## SCO6730 Racemase in Streptomyces coelicolor

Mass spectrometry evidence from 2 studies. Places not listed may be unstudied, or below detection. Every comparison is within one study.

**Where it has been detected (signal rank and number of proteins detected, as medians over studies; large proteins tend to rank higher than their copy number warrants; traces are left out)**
- cultured cells | no. 670 of 1900 (2 studies, 340 to 1000)

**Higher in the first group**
- Streptomyces coelicolor colonies grown on SFM agar | strain 2H1I vs wild type | 3.2× (n=3)
- Streptomyces coelicolor colonies grown on SFM agar | strain 8H1B vs wild type | 1.6× (n=3)
- Streptomyces coelicolor colonies grown on SFM agar | strain 9H1A vs wild type | 2.8× (n=3)
- Streptomyces coelicolor colonies grown on SFM agar | strain 9H1B vs wild type | 2× (n=3)